# MBD2, Methyl-CpG-binding domain protein 2, Homo sapiens [Q9UBB5] (entries 1 to 237 of 475)

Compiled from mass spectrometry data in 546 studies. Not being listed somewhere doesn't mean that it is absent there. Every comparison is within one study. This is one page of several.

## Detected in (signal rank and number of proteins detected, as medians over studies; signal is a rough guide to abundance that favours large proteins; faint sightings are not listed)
* JJN-3 cells  no. 190 of 8400 (1 study)
* NCI-H929 cells  no. 500 of 8500 (1 study)
* IMR-90 cells  no. 600 of 8500 (1 study)
* RC-K8 cells  no. 1100 of 7800 (1 study)
* CD8+ CAR-T cells  no. 1300 of 6400 (1 study)
* SEM cells  no. 1600 of 8100 (1 study)
* AMO-1 cells  no. 1200 of 3900 (2 studies, 1000 to 1300)
* B cells  no. 1400 of 4900 (2 studies, 1400 to 1500)
* HMy2.C1R cells  no. 1900 of 7700 (1 study)
* T-ALL cells  no. 1800 of 7500 (1 study)
* RPMI-8226 cells  no. 1700 of 6200 (2 studies, 1600 to 1800)
* PEO1 cells  no. 1700 of 6300 (1 study)
* CD4+CCR6+ T cells  no. 1600 of 5000 (1 study)
* LP-1 cells  no. 2000 of 8100 (1 study)
* induced regulatory T cells  no. 1300 of 3500 (1 study)
* Ramos cells  no. 1700 of 5500 (4 studies, 1300 to 2200)
* spleen  no. 1300 of 3200 (1 study)
* skin organoid epidermis  no. 2000 of 7100 (1 study)
* CD4+ T cells  no. 2100 of 7700 (2 studies, 1900 to 2200)
* A549 cells (Homo sapiens with Influenza A virus)  no. 2200 of 8800 (2 studies, 2100 to 2400)
* LNCaP AI cells  no. 2000 of 6700 (1 study)
* gastric cancer cell lines  no. 2100 of 7500 (1 study)
* skeletal muscle fibers  no. 1400 of 3200 (1 study)
* KMS-34 cells  no. 1700 of 4700 (1 study)
* lymphoblastoid cells  no. 1500 of 3600 (2 studies, 1200 to 1800)
* H4 cells  no. 1700 of 5100 (1 study)
* 1BR3-hTERT cells  no. 2100 of 7400 (1 study)
* N/TERT-1 keratinocytes  no. 2100 of 6900 (1 study)
* VL-17A cells  no. 2000 of 6100 (1 study)
* NALM-6 cells  no. 2300 of 8100 (1 study)
* activated CD4+ T cells  no. 1500 of 3400 (1 study)
* MAST109 cells  no. 2400 of 8700 (1 study)
* TIG-3 cells  no. 2100 of 6700 (1 study)
* OPM-2 cells  no. 2300 of 8100 (1 study)
* BLM cells  no. 2300 of 7700 (1 study)
* monocytes  no. 1600 of 3900 (1 study)
* CD4+ CAR-T cells  no. 1900 of 5100 (1 study)
* tonsil  no. 1900 of 5000 (1 study)
* leukemic stem/progenitor cells  no. 2400 of 7800 (1 study)
* melanoma  no. 2300 of 7300 (3 studies, 1900 to 3900)
* EBC-1 cells  no. 1900 of 5000 (2 studies, 1300 to 2500)
* SK-BR-3 cells  no. 2000 of 5700 (2 studies, 1500 to 2600)
* Mast97 cells  no. 2600 of 8700 (1 study)
* OCI-Ly1 cells  no. 2500 of 7900 (1 study)
* SupT1 cells  no. 1300 of 2300 (1 study)
* giant cell tumor of bone cells  no. 2400 of 7000 (1 study)
* epidermal keratinocytes  no. 1600 of 3400 (2 studies, 1200 to 2100)
* CD3+ T cells  no. 1600 of 3100 (1 study)
* CaOV3 cells  no. 2000 of 5000 (1 study)
* HaCaT cells (Homo sapiens with Human alphaherpesvirus 1)  no. 2200 of 5800 (1 study)
* LS180 cells  no. 3000 of 11000 (1 study)
* A431 cells  no. 2600 of 7900 (3 studies, 2300 to 2900)
* regulatory T cells  no. 1600 of 3100 (1 study)
* B-ALL cells  no. 1200 of 1800 (1 study)
* HEK293 Flp-In cells  no. 2700 of 8400 (1 study)
* osteosarcoma cells  no. 2500 of 7100 (1 study)
* peripheral blood mononuclear cells  no. 2300 of 6100 (4 studies, 1400 to 2500)
* bone marrow mesenchymal stem cells  no. 2500 of 7100 (1 study)
* HaCaT cells  no. 2200 of 5800 (5 studies, 1300 to 2700)
* naive T cells  no. 2200 of 5400 (1 study)
* mobilized peripheral blood CD34+ cells  no. 2700 of 8300 (1 study)
* breast tumor  no. 2000 of 4600 (5 studies, 1400 to 2900)
* KCNR cells  no. 2800 of 8700 (1 study)
* NIH:OVCAR-3 cells  no. 2100 of 4900 (1 study)
* CD8+ T cell clones  no. 1600 of 2800 (1 study)
* thymus  no. 1700 of 3100 (1 study)
* luminal progenitor cells  no. 2300 of 5800 (1 study)
* SNU-C5 cells (Homo sapiens with Escherichia coli)  no. 2900 of 9100 (1 study)
* A549 cells (Homo sapiens with Simian adenovirus Y25 with Severe acute respiratory syndrome coronavirus 2)  no. 2500 of 6400 (1 study)
* fibroblasts (Homo sapiens with Human betaherpesvirus 5)  no. 2600 of 6900 (1 study)
* memory T cells  no. 2300 of 5500 (1 study)
* kidney cortex  no. 2500 of 6200 (1 study)
* adipose tissue mast cells  no. 1700 of 3000 (1 study)
* Calu-3 cells  no. 2700 of 7400 (2 studies, 2400 to 3100)
* conventional CD4+ T cells  no. 1700 of 3000 (1 study)
* intestine  no. 1500 of 2200 (1 study)
* HK-2 cells  no. 2200 of 4600 (2 studies, 2100 to 2300)
* SNU-C5 cells  no. 2800 of 8000 (1 study)
* SUM159PT cells  no. 2500 of 6000 (4 studies, 2000 to 2700)
* peripheral blood AML blasts  no. 2400 of 5500 (1 study)
* DLD-1 cells  no. 2800 of 7800 (4 studies, 1700 to 3800)
* HBEC3-KT cells  no. 2200 of 4600 (1 study)
* OKF6/TERT1 cells  no. 2100 of 4100 (1 study)
* T cells  no. 2100 of 4000 (5 studies, 1300 to 3100)
* SD-1 cells  no. 2500 of 5700 (1 study)
* lung microvascular endothelial cells  no. 2200 of 4600 (1 study)
* Calu-3 cells (Homo sapiens with Severe acute respiratory syndrome coronavirus 2)  no. 2800 of 7400 (4 studies, 2700 to 3100)
* ES-2 cells  no. 2300 of 4800 (1 study)
* urothelial cells  no. 2800 of 7500 (1 study)
* AML cells  no. 2400 of 5400 (2 studies)
* fibroblasts  no. 2800 of 7300 (3 studies, 1600 to 3500)
* MFM223 and MDA-MB-231 cells  no. 2800 of 6900 (1 study)
* lymphoma cell lines  no. 3200 of 9100 (1 study)
* bone marrow plasma cells  no. 2300 of 4900 (2 studies, 2300 to 2400)
* MCF10A cells  no. 2800 of 7200 (5 studies, 1500 to 3100)
* EA.hy926 cells  no. 2900 of 7900 (2 studies, 2300 to 3600)
* SK-MEL-2 cells  no. 2700 of 6600 (1 study)
* JHOC-5 cells  no. 2800 of 6900 (2 studies, 2400 to 3100)
* fibroblasts (Homo sapiens with Murine respirovirus)  no. 2900 of 7300 (1 study)
* pancreatic cancer cell lines  no. 2000 of 3500 (1 study)
* OVSAHO cells  no. 2400 of 5000 (1 study)
* KYSE-270 cells  no. 3100 of 8300 (1 study)
* urothelial cells (Homo sapiens with BK polyomavirus)  no. 2900 of 7500 (1 study)
* BT-474 cells  no. 2600 of 5800 (4 studies, 1800 to 2800)
* cultured cancer cells  no. 3100 of 8300 (1 study)
* endothelial colony forming cells  no. 3100 of 8300 (1 study)
* KURAMOCHI cells  no. 2400 of 5100 (1 study)
* MD55A3 cells  no. 3000 of 7700 (1 study)
* mammary epithelial and breast cancer cell lines  no. 2200 of 4300 (1 study)
* neutrophils  no. 2100 of 3800 (2 studies, 1600 to 2600)
* SK-OV-3 cells  no. 2300 of 4400 (2 studies, 2100 to 2500)
* RMG-1 cells  no. 1700 of 2500 (1 study)
* Hep3B2.1-7 cells  no. 2800 of 6600 (1 study)
* thoracic aorta  no. 2900 of 6800 (1 study)
* NCI-H1975 cells  no. 3100 of 7900 (1 study)
* circulating osteoprogenitor cells  no. 1900 of 2900 (1 study)
* Panc 10.05 cells  no. 2600 of 5500 (1 study)
* osteoblasts  no. 3000 of 7100 (1 study)
* SW1463 cells  no. 3300 of 8600 (1 study)
* LS174T cells  no. 2800 of 6000 (1 study)
* HK-2 cells (Homo sapiens with Severe acute respiratory syndrome coronavirus 2)  no. 2400 of 4300 (1 study)
* MDA-MB-468 cells  no. 2800 of 6200 (4 studies, 2200 to 3100)
* HUVEC  no. 3100 of 7500 (4 studies, 2800 to 3300)
* BT-20 cells  no. 3200 of 8100 (1 study)
* MCF-7 cells  no. 2900 of 6600 (17 studies, middle half 2400 to 3300)
* colon organoids  no. 3100 of 7500 (1 study)
* ARPE-19 cells  no. 2900 of 6600 (2 studies, 2900 to 3000)
* low-density neutrophils  no. 2000 of 3100 (1 study)
* LM3 cells  no. 2600 of 5300 (1 study)
* HUVEC-CS cells  no. 2800 of 5900 (1 study)
* mesenchymal stem cells  no. 3000 of 6900 (2 studies, 1900 to 4100)
* HFFF-TERT fibroblasts (Homo sapiens with human cytomegalovirus)  no. 2800 of 5800 (1 study)
* AC16 cells (Homo sapiens with Severe acute respiratory syndrome coronavirus 2)  no. 2400 of 4400 (1 study)
* keratinocytes  no. 2600 of 4900 (1 study)
* NCI-H2030 cells  no. 2900 of 6200 (1 study)
* articular chondrocytes  no. 3100 of 7200 (1 study)
* SCC13 cells  no. 2400 of 4400 (1 study)
* Flp-In T-REx 293 cells  no. 3300 of 8300 (1 study)
* U2OS cells  no. 3100 of 7000 (8 studies, middle half 2600 to 3600)
* AML blasts  no. 2800 of 5800 (2 studies)
* SiHa cells (Homo sapiens with Human papillomavirus type 16)  no. 2300 of 3900 (1 study)
* bile duct  no. 2500 of 4600 (1 study)
* lung adenocarcinoma cells  no. 3100 of 7100 (2 studies, 2200 to 4000)
* oral squamous cell carcinoma  no. 2500 of 4600 (1 study)
* granulosa cells  no. 2800 of 5700 (1 study)
* IGROV1 cells  no. 2700 of 5200 (1 study)
* kidney endothelial cells  no. 3400 of 8500 (1 study)
* 22Rv1 cells  no. 2700 of 5200 (7 studies, 2100 to 4000)
* HFFF-TERT fibroblasts  no. 3100 of 6900 (2 studies, 2600 to 3600)
* SK-MEL-147 cells  no. 3300 of 8000 (1 study)
* breast  no. 2900 of 5900 (1 study)
* AC16 cells  no. 3000 of 6500 (2 studies, 2900 to 3100)
* Jurkat cells  no. 3000 of 6500 (13 studies, middle half 2400 to 3600)
* Ishikawa cells  no. 3100 of 6800 (1 study)
* MEG-01 cells  no. 3200 of 7300 (2 studies, 2900 to 3500)
* SNU-423 cells  no. 3000 of 6600 (1 study)
* pancreatic tumor  no. 3400 of 8200 (2 studies, 2900 to 3900)
* iPSC-derived endothelial cells  no. 3100 of 6700 (1 study)
* Burkitt lymphoma tumor  no. 2600 of 4900 (1 study)
* WM239A cells  no. 3200 of 7200 (1 study)
* MM.1S cells  no. 2900 of 5900 (7 studies, 1500 to 4100)
* NCI-H292 cells  no. 2900 of 6000 (1 study)
* NCI-H1568 cells  no. 3200 of 7200 (1 study)
* brain endothelial cells  no. 3500 of 8500 (1 study)
* HT-1080 cells  no. 3500 of 8500 (2 studies, 3000 to 4000)
* BJ-5ta cells  no. 3000 of 6400 (1 study)
* HFFF-TERT fibroblasts (Homo sapiens with Vaccinia virus)  no. 3200 of 6900 (2 studies, 2600 to 3700)
* prostate cancer cells  no. 3500 of 8400 (2 studies, 2600 to 4400)
* NCI-H660 cells  no. 3700 of 9500 (1 study)
* epidermis of skin equivalent  no. 2300 of 3700 (1 study)
* liver sinusoidal endothelial cells  no. 3200 of 6800 (1 study)
* U1 cells (Homo sapiens with Human immunodeficiency virus 1)  no. 3100 of 6400 (1 study)
* organotypic epidermis  no. 3100 of 6700 (1 study)
* HFF-1 cells  no. 3300 of 7200 (2 studies, 3000 to 3500)
* Hs 578T cells  no. 2900 of 5600 (2 studies, 2500 to 3300)
* cancer-associated fibroblasts  no. 3200 of 6700 (2 studies, 2800 to 3500)
* blood outgrowth endothelial cells  no. 3500 of 8300 (1 study)
* LS1034 cells  no. 3400 of 7900 (1 study)
* low-grade serous ovarian carcinoma cell lines  no. 2900 of 5500 (1 study)
* soleus muscle  no. 3000 of 5800 (1 study)
* pancreas  no. 3100 of 6200 (3 studies, 1000 to 3200)
* synovial fibroblasts  no. 2500 of 4100 (2 studies, 1500 to 3500)
* CD34+ hematopoietic stem/progenitor cells  no. 3300 of 7000 (1 study)
* KG-1a cells  no. 3000 of 6000 (1 study)
* Kasumi-1 cells  no. 2800 of 5200 (2 studies, 1800 to 3800)
* glioblastoma primary cells  no. 2200 of 3200 (1 study)
* HL-60 cells  no. 3000 of 5700 (3 studies, 2000 to 3800)
* SaOS-2 cells  no. 2900 of 5400 (2 studies, 1000 to 4700)
* aortic endothelial cells  no. 3600 of 8600 (1 study)
* HCT116 cells  no. 3200 of 6700 (19 studies, middle half 2700 to 3700)
* A375 cells  no. 3500 of 8000 (5 studies, 1700 to 4700)
* dermal fibroblasts  no. 3000 of 5900 (5 studies, 2100 to 4400)
* liver endothelial cells  no. 3600 of 8400 (1 study)
* T2 cells  no. 2700 of 4700 (1 study)
* pericytes (Homo sapiens with Human immunodeficiency virus 1 with Severe acute respiratory syndrome coronavirus 2)  no. 3200 of 6500 (1 study)
* A-498 cells  no. 3400 of 7400 (1 study)
* skin tumor  no. 3200 of 6500 (1 study)
* MDA-MB-231 cells  no. 3200 of 6400 (14 studies, middle half 2700 to 3600)
* DU145 cells  no. 3100 of 6200 (2 studies, 2200 to 4100)
* colorectal adenoma  no. 2900 of 5200 (2 studies, 2200 to 3500)
* pericytes (Homo sapiens with Severe acute respiratory syndrome coronavirus 2)  no. 3200 of 6500 (1 study)
* blood neutrophils  no. 2500 of 4000 (6 studies, 1900 to 3100)
* lung endothelial cells  no. 3700 of 8500 (1 study)
* OMM2.3 cells  no. 2300 of 3300 (1 study)
* P12-ICHIKAWA cells  no. 2300 of 3300 (1 study)
* bone marrow stromal stem cells  no. 2400 of 3700 (1 study)
* HFF-1 cells (Homo sapiens with Human betaherpesvirus 5)  no. 2900 of 5100 (1 study)
* endometrium  no. 2500 of 4000 (1 study)
* cardiac endothelial cells  no. 3700 of 8400 (1 study)
* intermediate monocytes  no. 2600 of 4100 (1 study)
* colorectal tumor  no. 3600 of 8000 (2 studies, 3600 to 3700)
* RS4;11 cells  no. 3100 of 5800 (1 study)
* iPSC-derived microglia  no. 3300 of 6500 (1 study)
* transplanted colon organoids  no. 3300 of 6700 (1 study)
* Ewing sarcoma cells  no. 3500 of 7300 (1 study)
* KM12SM cells  no. 3300 of 6700 (1 study)
* GP2d cells  no. 3200 of 6200 (1 study)
* OVCAR-8 cells  no. 3200 of 6000 (1 study)
* T24 cells  no. 3300 of 6400 (2 studies, 1800 to 4700)
* OVCAR-3 cells  no. 3800 of 8700 (2 studies, 3700 to 4000)
* MOLT-4 cells  no. 3100 of 5600 (2 studies, 2900 to 3300)
* LX-2 cells  no. 3500 of 7300 (2 studies, 2700 to 4300)
* kidney organoids  no. 2400 of 3500 (1 study)
* THP-1 macrophages  no. 3100 of 5600 (3 studies, 2400 to 4000)
* A549 cells  no. 3500 of 7300 (17 studies, middle half 3000 to 4000)
* peripheral blood leukemia cells  no. 3100 of 5600 (3 studies, 2500 to 3100)
* CuFi-5 cells  no. 2500 of 3700 (1 study)
* HEK293T cells  no. 3500 of 7300 (8 studies, middle half 3200 to 4100)
* RKO cells  no. 3200 of 5900 (5 studies, 1400 to 3800)
* COR-L24 cells  no. 3800 of 8500 (1 study)
* colorectal cancer organoids  no. 3300 of 6300 (2 studies, 3200 to 3500)
* esophagus  no. 3200 of 5800 (3 studies, 2000 to 3700)
* TT cells  no. 3800 of 8100 (1 study)
* T47D cells  no. 3200 of 5900 (3 studies, 3200 to 4000)
* cervical squamous cell carcinoma cells  no. 3400 of 6300 (1 study)
* tumor  no. 3300 of 6200 (1 study)
* renal proximal tubular epithelial cells (Homo sapiens with BK polyomavirus)  no. 3700 of 7500 (1 study)